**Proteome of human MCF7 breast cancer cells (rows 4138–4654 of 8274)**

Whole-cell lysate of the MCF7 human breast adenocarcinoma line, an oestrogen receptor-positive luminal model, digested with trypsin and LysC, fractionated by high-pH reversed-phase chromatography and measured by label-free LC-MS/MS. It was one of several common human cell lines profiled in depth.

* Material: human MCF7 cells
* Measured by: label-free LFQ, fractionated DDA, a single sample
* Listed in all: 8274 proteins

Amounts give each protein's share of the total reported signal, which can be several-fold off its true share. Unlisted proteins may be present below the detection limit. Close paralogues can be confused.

Rank	Gene	Protein name	Abundance (ppm)
4138	DDHD1	Phospholipase DDHD1	17
4139	ASAP2	Arf-GAP with SH3 domain, ANK repeat and PH domain-containing protein 2	17
4140	NFYC	Nuclear transcription factor Y subunit gamma	17
4141	NDUFAF7	Protein arginine methyltransferase NDUFAF7, mitochondrial	17
4142	ERBB2	Receptor tyrosine-protein kinase erbB-2	17
4143	RPP38	Ribonuclease P protein subunit p38	17
4144	FBXL6	F-box/LRR-repeat protein 6	17
4145	NME3	Nucleoside diphosphate kinase 3	17
4146	RNF214	RING finger protein 214	17
4147	COQ8A	Atypical kinase COQ8A, mitochondrial	17
4148	PPP1R21	Protein phosphatase 1 regulatory subunit 21	17
4149	NFATC2IP	NFATC2-interacting protein	17
4150	GINS2	DNA replication complex GINS protein PSF2	17
4151	SLC9A7	Sodium/hydrogen exchanger 7	17
4152	ADD3	Gamma-adducin	17
4153	PHC2	Polyhomeotic-like protein 2	17
4154	ZFC3H1	Zinc finger C3H1 domain-containing protein	17
4155	MRFAP1	MORF4 family-associated protein 1	17
4156	TP53I11	Tumor protein p53-inducible protein 11	17
4157	CSNK1G3	Casein kinase I isoform gamma-3	17
4158	CIZ1	Cip1-interacting zinc finger protein	17
4159	LRCH1	Leucine-rich repeat and calponin homology domain-containing protein 1	17
4160	SYTL1	Synaptotagmin-like protein 1	17
4161	ABCA2	ATP-binding cassette sub-family A member 2	17
4162	MAP2K4	Dual specificity mitogen-activated protein kinase kinase 4	17
4163	RAB5B	Ras-related protein Rab-5B	17
4164	PHC3	Polyhomeotic-like protein 3	17
4165	NEDD4L	E3 ubiquitin-protein ligase NEDD4-like	17
4166	RAB22A	Ras-related protein Rab-22A	17
4167	EPN2	Epsin 2	17
4168	SRFBP1	Serum response factor-binding protein 1	17
4169	XPO4	Exportin-4	17
4170	CHAF1B	Chromatin assembly factor 1 subunit B	17
4171	TAF7	Transcription initiation factor TFIID subunit 7	17
4172	FAM114A1	Protein NOXP20	17
4173	COMMD4	COMM domain-containing protein 4	17
4174	STAT6	Signal transducer and activator of transcription 6	17
4175	CDC37L1	Hsp90 co-chaperone Cdc37-like 1	17
4176	AMFR	E3 ubiquitin-protein ligase AMFR	17
4177	RPUSD2	Pseudouridylate synthase RPUSD2	17
4178	DENND10/DENND10P1	DENN domain-containing protein 10	17
4179	CDC26	Anaphase-promoting complex subunit CDC26	17
4180	FBXL18	F-box/LRR-repeat protein 18	17
4181	SASH1	SAM and SH3 domain-containing protein 1	17
4182	CHEK2	Serine/threonine-protein kinase Chk2	17
4183	RPP25L	Ribonuclease P protein subunit p25-like protein	17
4184	INTS11	Integrator complex subunit 11	17
4185	ATXN3	Ataxin-3	17
4186	SDHAF4	Succinate dehydrogenase assembly factor 4, mitochondrial	17
4187	DPH5	Diphthine methyl ester synthase	17
4188	TERF2	Telomeric repeat-binding factor 2	17
4189	CLMN	Calmin	17
4190	VGLL4	Transcription cofactor vestigial-like protein 4	17
4191	MGA	MAX gene-associated protein	17
4192	LRRC1	Leucine-rich repeat-containing protein 1	17
4193	TMEM161A	Transmembrane protein 161A	17
4194	AURKA	Aurora kinase A	17
4195	MARVELD2	MARVEL domain containing 2	17
4196	PDP1	[Pyruvate dehydrogenase [acetyl-transferring]]-phosphatase 1, mitochondrial	17
4197	SIGIRR	Single Ig IL-1-related receptor	17
4198	SMC6	Structural maintenance of chromosomes protein 6	17
4199	GNB1L	Guanine nucleotide-binding protein subunit beta-like protein 1	17
4200	DYNLT3	Dynein light chain Tctex-type 3	17
4201	GEMIN6	Gem-associated protein 6	16
4202	VKORC1L1	vitamin-K-epoxide reductase (warfarin-sensitive)	16
4203	ERLIN1	Erlin-1	16
4204	SUZ12	Polycomb protein SUZ12	16
4205	SPRYD7	SPRY domain-containing protein 7	16
4206	MRPL22	Large ribosomal subunit protein uL22m	16
4207	NMI	N-myc-interactor	16
4208	ARID4A	AT-rich interactive domain-containing protein 4A	16
4209	PATZ1	POZ-, AT hook-, and zinc finger-containing protein 1	16
4210	WIPF2	WAS/WASL-interacting protein family member 2	16
4211	POLR3B	DNA-directed RNA polymerase III subunit RPC2	16
4212	CLCN7	H(+)/Cl(-) exchange transporter 7	16
4213	GPATCH8	G patch domain-containing protein 8	16
4214	ARMC8	Armadillo repeat-containing protein 8	16
4215	CCDC85C	Coiled-coil domain-containing protein 85C	16
4216	MKLN1	Muskelin	16
4217	ATP5IF1	ATPase inhibitor, mitochondrial	16
4218	PPP1R11	E3 ubiquitin-protein ligase PPP1R11	16
4219	ABCB8	Mitochondrial potassium channel ATP-binding subunit	16
4220	RSBN1L	Lysine-specific demethylase RSBN1L	16
4221	TSR3	18S rRNA aminocarboxypropyltransferase	16
4222	TOM1	Target of Myb1 membrane trafficking protein	16
4223	CCDC137	Coiled-coil domain-containing protein 137	16
4224	RLIG1	RNA ligase 1	16
4225	MCRIP2	MAPK regulated corepressor interacting protein 2	16
4226	CHMP3	Charged multivesicular body protein 3	16
4227	CTSL	Procathepsin L	16
4228	B4GALT7	Beta-1,4-galactosyltransferase 7	16
4229	RUSF1	RUS family member 1	16
4230	CHMP1B	Charged multivesicular body protein 1b	16
4231	UQCC1	Ubiquinol-cytochrome c reductase complex assembly factor 1	16
4232	SCLY	Selenocysteine lyase	16
4233	TJAP1	Tight junction-associated protein 1	16
4234	TRIM4	E3 ubiquitin-protein ligase TRIM4	16
4235	NUDT11	Diphosphoinositol polyphosphate phosphohydrolase 3-beta	16
4236	TRIM65	E3 ubiquitin-protein ligase TRIM65	16
4237	YTHDC2	3'-5' RNA helicase YTHDC2	16
4238	SFXN4	Sideroflexin-4	16
4239	TMEM30A	Cell cycle control protein 50A	16
4240	CPSF4	Cleavage and polyadenylation specificity factor subunit 4	16
4241	MGAT2	Alpha-1,6-mannosyl-glycoprotein 2-beta-N-acetylglucosaminyltransferase	16
4242	AURKB	Aurora kinase B	16
4243	HPS6	BLOC-2 complex member HPS6	16
4244	IRAK1	Interleukin-1 receptor-associated kinase 1	16
4245	CLK3	Dual specificity protein kinase CLK3	16
4246	LRCH4	Leucine-rich repeat and calponin homology domain-containing protein 4	16
4247	MAPKAPK3	MAP kinase-activated protein kinase 3	16
4248	FNDC3B	Fibronectin type III domain-containing protein 3B	16
4249	PGM5	Phosphoglucomutase-like protein 5	16
4250	INIP	SOSS complex subunit C	16
4251	MED24	Mediator of RNA polymerase II transcription subunit 24	16
4252	RILPL1	RILP-like protein 1	16
4253	ELMOD2	ELMO domain-containing protein 2	16
4254	PSEN1	Presenilin-1	16
4255	CEP41	Centrosomal protein of 41 kDa	16
4256	CHCHD2/CHCHD2P9	Coiled-coil-helix-coiled-coil-helix domain-containing protein 2	16
4257	RANBP10	Ran-binding protein 10	16
4258	RFK	Riboflavin kinase	16
4259	SRC	Proto-oncogene tyrosine-protein kinase Src	16
4260	DCP1B	mRNA-decapping enzyme 1B	16
4261	TAF4	Transcription initiation factor TFIID subunit 4	16
4262	GOSR2	Golgi SNAP receptor complex member 2	16
4263	UBAC1	Ubiquitin-associated domain-containing protein 1	16
4264	AZI1	5-azacytidine induced 1	16
4265	FLYWCH1	FLYWCH-type zinc finger-containing protein 1	16
4266	POLD3	DNA polymerase delta subunit 3	16
4267	TRMT10A	tRNA methyltransferase 10 homolog A	16
4268	SMC5	Structural maintenance of chromosomes protein 5	16
4269	RALGAPB	Ral GTPase-activating protein subunit beta	16
4270	MPDZ	Multiple PDZ domain protein	16
4271	LYPLAL1	Lysophospholipase-like protein 1	16
4272	FOXRED1	FAD-dependent oxidoreductase domain-containing protein 1	16
4273	AGAP3	Arf-GAP with GTPase, ANK repeat and PH domain-containing protein 3	16
4274	PTCD1	Pentatricopeptide repeat-containing protein 1, mitochondrial	16
4275	MRPL55	Large ribosomal subunit protein mL55	16
4276	AKAP10	A-kinase anchor protein 10, mitochondrial	16
4277	PACSIN1	Protein kinase C and casein kinase substrate in neurons protein 1	16
4278	ATM	Serine-protein kinase ATM	16
4279	PPM1H	Protein phosphatase 1H	16
4280	PXDN	Peroxidasin homolog	16
4281	KDM3A	Lysine-specific demethylase 3A	16
4282	LRRFIP2	Leucine-rich repeat flightless-interacting protein 2	16
4283	SNX17	Sorting nexin-17	16
4284	POLR1F	DNA-directed RNA polymerase I subunit RPA43	16
4285	LZTFL1	Leucine zipper transcription factor-like protein 1	16
4286	GGA1	ADP-ribosylation factor-binding protein GGA1	16
4287	CBX8	Chromobox protein homolog 8	16
4288	NAXD	ATP-dependent (S)-NAD(P)H-hydrate dehydratase	16
4289	TRIM21	E3 ubiquitin-protein ligase TRIM21	16
4290	GPR107	Protein GPR107	16
4291	SEC14L1	SEC14-like protein 1	16
4292	LPCAT3	Lysophospholipid acyltransferase 5	16
4293	OXNAD1	Oxidoreductase NAD-binding domain-containing protein 1	16
4294	VPS8	Vacuolar protein sorting-associated protein 8 homolog	16
4295	RALGAPA1	Ral GTPase-activating protein subunit alpha-1	15
4296	PADI2	Protein-arginine deiminase type-2	15
4297	NECAP1	Adaptin ear-binding coat-associated protein 1	15
4298	GATB	Glutamyl-tRNA(Gln) amidotransferase subunit B, mitochondrial	15
4299	CASKIN2	Caskin-2	15
4300	MFSD10	Major facilitator superfamily domain-containing protein 10	15
4301	SIKE1	Suppressor of IKBKE 1	15
4302	ZNG1B	Zinc-regulated GTPase metalloprotein activator 1B	15
4303	HSCB	Iron-sulfur cluster co-chaperone protein HscB	15
4304	GINS1	DNA replication complex GINS protein PSF1	15
4305	APPBP2	Amyloid protein-binding protein 2	15
4306	ARHGEF12	Rho guanine nucleotide exchange factor 12	15
4307	PRUNE1	Exopolyphosphatase PRUNE1	15
4308	MAP3K7	Mitogen-activated protein kinase kinase kinase 7	15
4309	ITGA5	Integrin alpha-5	15
4310	NOVA2	RNA-binding protein Nova-2	15
4311	SPG7	Mitochondrial inner membrane m-AAA protease component paraplegin	15
4312	AAK1	AP2-associated protein kinase 1	15
4313	VARS2	Valine--tRNA ligase, mitochondrial	15
4314	ACP6	Lysophosphatidic acid phosphatase type 6	15
4315	DAG1	Dystroglycan 1	15
4316	GFM2	Ribosome-releasing factor 2, mitochondrial	15
4317	CCDC59	Thyroid transcription factor 1-associated protein 26	15
4318	TFAP4	Transcription factor AP-4	15
4319	CST3	Cystatin-C	15
4320	MRPL33	Large ribosomal subunit protein bL33m	15
4321	DHRS1	Dehydrogenase/reductase SDR family member 1	15
4322	DLGAP4	Disks large-associated protein 4	15
4323	MIF4GD	MIF4G domain-containing protein	15
4324	TSEN2	tRNA-splicing endonuclease subunit Sen2	15
4325	NKAP	NF-kappa-B-activating protein	15
4326	TIMM17B	Mitochondrial import inner membrane translocase subunit Tim17-B	15
4327	MRPS33	Small ribosomal subunit protein mS33	15
4328	RAB31	Ras-related protein Rab-31	15
4329	ABLIM1		15
4330	PMS2	Mismatch repair endonuclease PMS2	15
4331	DAAM1	Disheveled-associated activator of morphogenesis 1	15
4332	SPDL1	Protein Spindly	15
4333	PLD3	5'-3' exonuclease PLD3	15
4334	PROM2	Prominin-2	15
4335	FOCAD	Focadhesin	15
4336	PPP1R9A	Neurabin-1	15
4337	MGST2	Microsomal glutathione S-transferase 2	15
4338	FNBP1	Formin-binding protein 1	15
4339	TOMM5	Mitochondrial import receptor subunit TOM5 homolog	15
4340	ASRGL1	Isoaspartyl peptidase/L-asparaginase	15
4341	HSP90AA4P	Putative heat shock protein HSP 90-alpha A4	15
4342	GTF2H2/GTF2H2C	General transcription factor IIH subunit 2	15
4343	ARMCX3	Armadillo repeat-containing X-linked protein 3	15
4344	SELENOO	Protein adenylyltransferase SelO, mitochondrial	15
4345	MOCS2	Molybdopterin synthase catalytic subunit	15
4346	CETN3	Centrin-3	15
4347	INTS10	Integrator complex subunit 10	15
4348	SH3KBP1	SH3 domain-containing kinase-binding protein 1	15
4349	MB	Myoglobin	15
4350	DYRK1A	Dual specificity tyrosine-phosphorylation-regulated kinase 1A	15
4351	TMEM70	Transmembrane protein 70, mitochondrial	15
4352	PARP14	Protein mono-ADP-ribosyltransferase PARP14	15
4353	AGMAT	Guanidino acid hydrolase, mitochondrial	15
4354	SMAD4	Mothers against decapentaplegic homolog 4	15
4355	SCAMP4	Secretory carrier-associated membrane protein 4	15
4356	NMNAT1	Nicotinamide/nicotinic acid mononucleotide adenylyltransferase 1	15
4357	SEPTIN6	Septin-6	15
4358	UBXN6	UBX domain-containing protein 6	15
4359	ECT2	Protein ECT2	15
4360	SMARCA2	SWI/SNF-related matrix-associated actin-dependent regulator of chromatin subfamily A member 2	15
4361	IFI30	Gamma-interferon-inducible lysosomal thiol reductase	15
4362	ADGRE5	Adhesion G protein-coupled receptor E5	15
4363	STRIP1	Striatin-interacting protein 1	15
4364	SORL1	Sortilin-related receptor	15
4365	MED16	Mediator of RNA polymerase II transcription subunit 16	15
4366	PPIL3	Peptidyl-prolyl cis-trans isomerase-like 3	15
4367	UEVLD	Ubiquitin-conjugating enzyme E2 variant 3	15
4368	SDCBP	Syntenin-1	15
4369	FHIP2A	FHF complex subunit HOOK interacting protein 2A	15
4370	SIRT1	NAD-dependent protein deacetylase sirtuin-1	15
4371	PPP2R1B	Serine/threonine-protein phosphatase 2A 65 kDa regulatory subunit A beta isoform	15
4372	CAMK1D	Calcium/calmodulin-dependent protein kinase type 1D	15
4373	NSMCE2	E3 SUMO-protein ligase NSE2	15
4374	GTF2A1	Transcription initiation factor IIA subunit 1	15
4375	TLE1	Transducin-like enhancer protein 1	15
4376	TIMM8B	Mitochondrial import inner membrane translocase subunit Tim8 B	15
4377	DGAT1	Diacylglycerol O-acyltransferase 1	15
4378	PHLDA2	Pleckstrin homology-like domain family A member 2	15
4379	BOLA3	BolA-like protein 3	15
4380	CEP97	Centrosomal protein of 97 kDa	15
4381	MAP7D1	MAP7 domain-containing protein 1	15
4382	NUSAP1	Nucleolar and spindle-associated protein 1	15
4383	KDM5B	Lysine-specific demethylase 5B	15
4384	NSD3	Histone-lysine N-methyltransferase NSD3	15
4385	TOX4	TOX high mobility group box family member 4	15
4386	HDAC6	Protein deacetylase HDAC6	15
4387	PPM1D	Protein phosphatase 1D	15
4388	SP3	Transcription factor Sp3	15
4389	UAP1L1	UDP-N-acetylhexosamine pyrophosphorylase-like protein 1	15
4390	KRT2	Keratin, type II cytoskeletal 2 epidermal	15
4391	MAEA	E3 ubiquitin-protein transferase MAEA	15
4392	DUSP12	Dual specificity protein phosphatase 12	15
4393	B3KPX5	Asparaginyl-tRNA synthetase	14
4394	BLM	RecQ-like DNA helicase BLM	14
4395	RECQL4	ATP-dependent DNA helicase Q4	14
4396	ZNF512B	Zinc finger protein 512B	14
4397	BRD7	Bromodomain-containing protein 7	14
4398	NHSL1	NHS-like protein 1	14
4399	CHMP2A	Charged multivesicular body protein 2a	14
4400	RXRB	Retinoic acid receptor RXR-beta	14
4401	TFB1M	Dimethyladenosine transferase 1, mitochondrial	14
4402	HAUS6	HAUS augmin-like complex subunit 6	14
4403	THYN1	Thymocyte nuclear protein 1	14
4404	ADAM9	Disintegrin and metalloproteinase domain-containing protein 9	14
4405	NUDT12	NAD-capped RNA hydrolase NUDT12	14
4406	CNTRL	Centriolin	14
4407	LRRC58	Leucine-rich repeat-containing protein 58	14
4408	TTC39A	Tetratricopeptide repeat protein 39A	14
4409	QRSL1	Glutamyl-tRNA(Gln) amidotransferase subunit A, mitochondrial	14
4410	MADD	MAP kinase-activating death domain protein	14
4411	DSCC1	Sister chromatid cohesion protein DCC1	14
4412	TRIM3	Tripartite motif-containing protein 3	14
4413	DNLZ	DNL-type zinc finger protein	14
4414	DVL2	Segment polarity protein dishevelled homolog DVL-2	14
4415	DLG5	Disks large homolog 5	14
4416	TRIM47	E3 ubiquitin-protein ligase TRIM47	14
4417	PLCL1	Inactive phospholipase C-like protein 1	14
4418	KCTD5	BTB/POZ domain-containing protein KCTD5	14
4419	MIEN1	Migration and invasion enhancer 1	14
4420	NUDT16L1	Tudor-interacting repair regulator protein	14
4421	MLLT1	Protein ENL	14
4422	TRAPPC12	Trafficking protein particle complex subunit 12	14
4423	CTDSPL2	CTD small phosphatase-like protein 2	14
4424	SULT1A1	Sulfotransferase 1A1	14
4425	CCDC134	Coiled-coil domain-containing protein 134	14
4426	KDSR	3-ketodihydrosphingosine reductase	14
4427	OPLAH	5-oxoprolinase	14
4428	CHAF1A	Chromatin assembly factor 1 subunit A	14
4429	HEATR3	HEAT repeat-containing protein 3	14
4430	GOLM2	Protein GOLM2	14
4431	MLYCD	Malonyl-CoA decarboxylase, mitochondrial	14
4432	BCL7B	B-cell CLL/lymphoma 7 protein family member B	14
4433	PSMG3	Proteasome assembly chaperone 3	14
4434	MLST8	Target of rapamycin complex subunit LST8	14
4435	ASCC1	Activating signal cointegrator 1 complex subunit 1	14
4436	CNOT7	CCR4-NOT transcription complex subunit 7	14
4437	POLR3D	DNA-directed RNA polymerase III subunit RPC4	14
4438	TGM1	Protein-glutamine gamma-glutamyltransferase K	14
4439	MGST3	Glutathione S-transferase 3, mitochondrial	14
4440	NUDT15	Nucleotide triphosphate diphosphatase NUDT15	14
4441	CRYL1	Lambda-crystallin homolog	14
4442	ZNF280C	Zinc finger protein 280C	14
4443	FAM98C	Protein FAM98C	14
4444	TRMT2B	tRNA (uracil-5-)-methyltransferase homolog B	14
4445	UBAC2	Ubiquitin-associated domain-containing protein 2	14
4446	PRC1	Protein regulator of cytokinesis 1	14
4447	ANAPC5	Anaphase-promoting complex subunit 5	14
4448	BCR	Breakpoint cluster region protein	14
4449	ZNF384	Zinc finger protein 384	14
4450	RSRC2	Arginine/serine-rich coiled-coil protein 2	14
4451	NSD2	Histone-lysine N-methyltransferase NSD2	14
4452	USP16	Ubiquitin carboxyl-terminal hydrolase 16	14
4453	MRPL2	Large ribosomal subunit protein uL2m	14
4454	IBTK	Inhibitor of Bruton tyrosine kinase	14
4455	ZNF346	Zinc finger protein 346	14
4456	COL7A1	Collagen alpha-1(VII) chain	14
4457	PRKAR1B	cAMP-dependent protein kinase type I-beta regulatory subunit	14
4458	UBE2G1	Ubiquitin-conjugating enzyme E2 G1	14
4459	CNOT10	CCR4-NOT transcription complex subunit 10	14
4460	DNAJC21	DnaJ homolog subfamily C member 21	14
4461	POLG2	DNA polymerase subunit gamma-2	14
4462	ZC3H7B	Zinc finger CCCH domain-containing protein 7B	14
4463	EMC10	ER membrane protein complex subunit 10	14
4464	PRPF18	Pre-mRNA-splicing factor 18	14
4465	BLOC1S5	Biogenesis of lysosome-related organelles complex 1 subunit 5	14
4466	SMTN	Smoothelin	14
4467	SMAD2	Mothers against decapentaplegic homolog 2	14
4468	FBXO7	F-box only protein 7	14
4469	KCMF1	E3 ubiquitin-protein ligase KCMF1	14
4470	NT5C	5'(3')-deoxyribonucleotidase, cytosolic type	14
4471	FCHO2	F-BAR domain only protein 2	14
4472	REEP6	Receptor expression-enhancing protein 6	14
4473	BLOC1S3	Biogenesis of lysosome-related organelles complex 1 subunit 3	14
4474	UIMC1	BRCA1-A complex subunit RAP80	14
4475	RB1CC1	RB1-inducible coiled-coil protein 1	14
4476	SHOC2	Leucine-rich repeat protein SHOC-2	14
4477	ELMO3	Engulfment and cell motility protein 3	14
4478	ZGPAT	Zinc finger CCCH-type with G patch domain-containing protein	14
4479	RAD18	E3 ubiquitin-protein ligase RAD18	14
4480	ATP8B1	Phospholipid-transporting ATPase IC	14
4481	ZNF787	Zinc finger protein 787	14
4482	ERF	ETS domain-containing transcription factor ERF	14
4483	TMEM201	Transmembrane protein 201	14
4484	UNC119B	Protein unc-119 homolog B	14
4485	ISCA1	Iron-sulfur cluster assembly 1 homolog, mitochondrial	14
4486	PLXNA2	Plexin-A2	14
4487	CDCA8	Borealin	14
4488	TMEM63B	Mechanosensitive cation channel TMEM63B	14
4489	FCSK	L-fucose kinase	14
4490	GPN1	GPN-loop GTPase 1	14
4491	SOWAHC	Ankyrin repeat domain-containing protein SOWAHC	14
4492	SLU7	Pre-mRNA-splicing factor SLU7	14
4493	B3KXN9	2-aminoethanethiol dioxygenase	14
4494	EHHADH	Peroxisomal bifunctional enzyme	14
4495	LIMCH1	LIM and calponin homology domains-containing protein 1	14
4496	CYBC1	Cytochrome b-245 chaperone 1	14
4497	ERI3	ERI1 exoribonuclease 3	14
4498	CDK13	Cyclin-dependent kinase 13	14
4499	JUND	Transcription factor JunD	14
4500	SLC4A7	Anion exchange protein	14
4501	B7Z4C7	cDNA FLJ57321, moderately similar to Moesin	14
4502	PRKAB1	5'-AMP-activated protein kinase subunit beta-1	14
4503	DDR2	Discoidin domain-containing receptor 2	14
4504	HARS2	Histidine--tRNA ligase, mitochondrial	14
4505	TAF9	Transcription initiation factor TFIID subunit 9	14
4506	KMT2D	Histone-lysine N-methyltransferase 2D	14
4507	AGRN	Agrin	14
4508	TSPAN6	Tetraspanin-6	14
4509	GHDC	GH3 domain-containing protein	14
4510	NUDT4	Diphosphoinositol polyphosphate phosphohydrolase 2	14
4511	ZNF451	E3 SUMO-protein ligase ZNF451	14
4512	FXN	Frataxin, mitochondrial	14
4513	RAB27A	Ras-related protein Rab-27A	14
4514	SMARCAL1	SWI/SNF-related matrix-associated actin-dependent regulator of chromatin subfamily A-like protein 1	14
4515	ARIH2	E3 ubiquitin-protein ligase ARIH2	13
4516	ABI2	Abl interactor 2	13
4517	GLE1	mRNA export factor GLE1	13
4518	PARP4	Protein mono-ADP-ribosyltransferase PARP4	13
4519	PHYKPL	5-phosphohydroxy-L-lysine phospho-lyase	13
4520	YIPF4	Protein YIPF4	13
4521	NPC1	NPC intracellular cholesterol transporter 1	13
4522	TTPAL	Alpha-tocopherol transfer protein-like	13
4523	FASTKD5	FAST kinase domain-containing protein 5, mitochondrial	13
4524	ERCC4	DNA repair endonuclease XPF	13
4525	KMT2B	Histone-lysine N-methyltransferase 2B	13
4526	DOCK5	Dedicator of cytokinesis protein 5	13
4527	PLEKHA6	Pleckstrin homology domain-containing family A member 6	13
4528	MLF2	Myeloid leukemia factor 2	13
4529	ZC3H13	Zinc finger CCCH domain-containing protein 13	13
4530	MCRIP1	Mapk-regulated corepressor-interacting protein 1	13
4531	AKAP17A	A-kinase anchor protein 17A	13
4532	C6orf47	Uncharacterized protein C6orf47	13
4533	HABP4	Intracellular hyaluronan-binding protein 4	13
4534	ARHGEF10	Rho guanine nucleotide exchange factor 10	13
4535	TUT1	Speckle targeted PIP5K1A-regulated poly(A) polymerase	13
4536	PCGF6	Polycomb group RING finger protein 6	13
4537	LENG9	Leukocyte receptor cluster member 9	13
4538	MTA3	Metastasis-associated protein MTA3	13
4539	PRNP	Major prion protein	13
4540	FBXO3	F-box only protein 3	13
4541	TPRKB	EKC/KEOPS complex subunit TPRKB	13
4542	DUSP11	RNA/RNP complex-1-interacting phosphatase	13
4543	MCRS1	Microspherule protein 1	13
4544	ISG20	Interferon-stimulated gene 20 kDa protein	13
4545	PDCD2	Programmed cell death protein 2	13
4546	HECTD3	E3 ubiquitin-protein ligase HECTD3	13
4547	MRPL32	Large ribosomal subunit protein bL32m	13
4548	TOE1	Target of EGR1 protein 1	13
4549	AGA	N(4)-(beta-N-acetylglucosaminyl)-L-asparaginase	13
4550	RETREG3	Reticulophagy regulator 3	13
4551	SPNS1	Protein spinster homolog 1	13
4552	DCAKD	Dephospho-CoA kinase domain-containing protein	13
4553	DMXL2	DmX-like protein 2	13
4554	ARL8A	ADP-ribosylation factor-like protein 8A	13
4555	WASHC3	WASH complex subunit 3	13
4556	RRP36	Ribosomal RNA processing protein 36 homolog	13
4557	CRLF3	Cytokine receptor-like factor 3	13
4558	SUOX	Sulfite oxidase, mitochondrial	13
4559	FARS2	Phenylalanine--tRNA ligase, mitochondrial	13
4560	ATE1	Arginyl-tRNA--protein transferase 1	13
4561	CREBZF	CREB/ATF bZIP transcription factor	13
4562	RBMS2	RNA-binding motif, single-stranded-interacting protein 2	13
4563	ZNHIT2	Zinc finger HIT domain-containing protein 2	13
4564	YTHDF1	YTH domain-containing family protein 1	13
4565	CADPS2	Calcium-dependent secretion activator 2	13
4566	KIAA1143	Uncharacterized protein KIAA1143	13
4567	ARMC9	LisH domain-containing protein ARMC9	13
4568	CNNM3	Metal transporter CNNM3	13
4569	SLC1A4	Neutral amino acid transporter A	13
4570	RALBP1	RalA-binding protein 1	13
4571	PHKB	Phosphorylase b kinase regulatory subunit beta	13
4572	FNTA	Protein farnesyltransferase/geranylgeranyltransferase type-1 subunit alpha	13
4573	RPUSD3	Mitochondrial mRNA pseudouridine synthase RPUSD3	13
4574	GTF2H1	General transcription factor IIH subunit 1	13
4575	KANK2	KN motif and ankyrin repeat domain-containing protein 2	13
4576	RSRC1	Serine/Arginine-related protein 53	13
4577	NRDE2	Nuclear exosome regulator NRDE2	13
4578	ATP6	ATP synthase subunit a	13
4579	UTP23	rRNA-processing protein UTP23 homolog	13
4580	SLC37A4	Glucose-6-phosphate exchanger SLC37A4	13
4581	ECHDC1	Ethylmalonyl-CoA decarboxylase	13
4582	MAP1LC3B/MAP1LC3B2	Microtubule-associated protein 1 light chain 3 beta	13
4583	TNIP1	TNFAIP3-interacting protein 1	13
4584	SEPTIN3	Neuronal-specific septin-3	13
4585	MEN1	Menin	13
4586	NOPCHAP1	NOP protein chaperone 1	13
4587	TAP2	Antigen peptide transporter 2	13
4588	RFX5	DNA-binding protein RFX5	13
4589	EHBP1	EH domain-binding protein 1	13
4590	ARRDC1	Arrestin domain-containing protein 1	13
4591	ANK2	Ankyrin-2	13
4592	TBC1D24	TBC1 domain family member 24	13
4593	ZNF316	Zinc finger protein 316	13
4594	SLC25A19	Mitochondrial thiamine pyrophosphate carrier	13
4595	NEDD1	Protein NEDD1	13
4596	ARHGEF11	Rho guanine nucleotide exchange factor 11	13
4597	TUBB4A	Tubulin beta-4A chain	13
4598	SLC39A14	Metal cation symporter ZIP14	13
4599	ZBTB21	Zinc finger and BTB domain-containing protein 21	13
4600	MICU2	Calcium uptake protein 2, mitochondrial	13
4601	MRPL54	Large ribosomal subunit protein mL54	13
4602	SCAF1	Splicing factor, arginine/serine-rich 19	13
4603	VPS37C	Vacuolar protein sorting-associated protein 37C	13
4604	LRP1	Prolow-density lipoprotein receptor-related protein 1	13
4605	COQ7	NADPH-dependent 3-demethoxyubiquinone 3-hydroxylase, mitochondrial	13
4606	AFG2B	ATPase family gene 2 protein homolog B	13
4607	SELENOT	Thioredoxin reductase-like selenoprotein T	13
4608	ZNF428	Zinc finger protein 428	13
4609	CDS2	Phosphatidate cytidylyltransferase 2	13
4610	MINPP1	Multiple inositol polyphosphate phosphatase 1	13
4611	GON7	EKC/KEOPS complex subunit GON7	13
4612	ATAD2B	ATPase family AAA domain-containing protein 2B	13
4613	ZMAT2	Zinc finger matrin-type protein 2	13
4614	ABCC4	ATP-binding cassette sub-family C member 4	13
4615	SCFD2	Sec1 family domain-containing protein 2	13
4616	FNDC3A	Fibronectin type-III domain-containing protein 3A	13
4617	LZTS2	Leucine zipper putative tumor suppressor 2	13
4618	ACTN4		13
4619	FAM241A	Uncharacterized protein FAM241A	13
4620	MON1B	Vacuolar fusion protein MON1 homolog B	13
4621	PPOX	Protoporphyrinogen oxidase	13
4622	REEP3	Receptor expression-enhancing protein 3	13
4623	IAH1	Isoamyl acetate-hydrolyzing esterase 1 homolog	13
4624	PINX1	PIN2/TERF1-interacting telomerase inhibitor 1	13
4625	GIGYF1	GRB10-interacting GYF protein 1	13
4626	SIPA1	Signal-induced proliferation-associated protein 1	13
4627	NECTIN1	Nectin-1	13
4628	SETD2	Histone-lysine N-methyltransferase SETD2	13
4629	PRKCH	Protein kinase C eta type	13
4630	ZFX	Zinc finger X-chromosomal protein	13
4631	SPAST	Spastin	13
4632	LAMTOR2	Ragulator complex protein LAMTOR2	13
4633	SDE2	Splicing regulator SDE2	12
4634	SGSM3	Small G protein signaling modulator 3	12
4635	SH3PXD2B	SH3 and PX domain-containing protein 2B	12
4636	SGPP1	Sphingosine-1-phosphate phosphatase 1	12
4637	URI1	Unconventional prefoldin RPB5 interactor 1	12
4638	NOMO2/NOMO3	BOS complex subunit NOMO2	12
4639	DTNBP1	Dysbindin	12
4640	MSMO1	Methylsterol monooxygenase 1	12
4641	TAGLN3	Transgelin-3	12
4642	PPFIBP2	Liprin-beta-2	12
4643	SLC33A1	Acetyl-coenzyme A transporter 1	12
4644	PPP1R12C	Protein phosphatase 1 regulatory subunit 12C	12
4645	CHAC2	Glutathione-specific gamma-glutamylcyclotransferase 2	12
4646	NAGA	Alpha-N-acetylgalactosaminidase	12
4647	NEPRO	Nucleolus and neural progenitor protein	12
4648	PLCG2	1-phosphatidylinositol 4,5-bisphosphate phosphodiesterase gamma-2	12
4649	SEMA4C	Semaphorin-4C	12
4650	ZMIZ1	Zinc finger MIZ domain-containing protein 1	12
4651	RASAL1	RasGAP-activating-like protein 1	12
4652	CHMP6	Charged multivesicular body protein 6	12
4653	TUBGCP5	Gamma-tubulin complex component 5	12
4654	TGS1	Trimethylguanosine synthase	12